**Glycine max Chlorophyll a-b binding protein, chloroplastic (LOC100820327)**

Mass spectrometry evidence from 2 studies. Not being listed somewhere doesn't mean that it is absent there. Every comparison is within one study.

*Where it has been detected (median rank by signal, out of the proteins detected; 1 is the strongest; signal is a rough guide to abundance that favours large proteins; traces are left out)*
leaf	no. 44 of 1300 (2 studies, 9 to 80)
leaf (Glycine max with Tetranychus urticae)	no. 79 of 840 (1 study)

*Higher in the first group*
leaves of soybean plants (Glycine max); Tetranychus urticae infestation (21 days) vs not infested: 5.4× (n=3)